## Bos taurus F13A1 – Coagulation factor XIII A chain

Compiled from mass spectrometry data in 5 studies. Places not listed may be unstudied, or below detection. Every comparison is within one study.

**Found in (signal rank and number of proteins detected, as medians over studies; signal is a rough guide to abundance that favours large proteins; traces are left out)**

* blood serum  rank 85 of 400 (1 study)
* submandibular gland  rank 960 of 3100 (1 study)
* testis  rank 2400 of 4400 (1 study)

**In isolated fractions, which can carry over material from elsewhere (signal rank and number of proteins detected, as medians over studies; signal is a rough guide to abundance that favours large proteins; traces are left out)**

* blood serum, filter-retained particles  rank 140 of 1100 (1 study)
* fetal bovine serum, small extracellular vesicles  rank 140 of 800 (1 study)